# GOLGA8N Golgin subfamily A member 8N, Homo sapiens [F8WBI6]

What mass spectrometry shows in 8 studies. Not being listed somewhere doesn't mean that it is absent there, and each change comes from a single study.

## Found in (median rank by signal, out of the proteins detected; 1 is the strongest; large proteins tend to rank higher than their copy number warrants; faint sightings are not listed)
- U1 cells (Homo sapiens with Human immunodeficiency virus 1): rank 2100 of 6400 (1 study)
- U937 cells: rank 2100 of 5400 (2 studies, 1800 to 2500)
- KBM-7 cells: rank 3100 of 7500 (1 study)
- THP-1 cells: rank 3500 of 6700 (2 studies, 3100 to 4000)
- Kasumi-1 cells: rank 2900 of 4300 (2 studies, 2900 to 3000)

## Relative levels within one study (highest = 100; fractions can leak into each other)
- TALL-104 cells 100, Kasumi-10 cells 95, PEER cells 60, KOPN-8 cells 58, down to MOLT-4 cells 3

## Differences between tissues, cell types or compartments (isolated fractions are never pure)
- membrane/organelle fraction vs cytosol, resting cells [Homo sapiens CD4+ T cells]: 5x higher (n=3)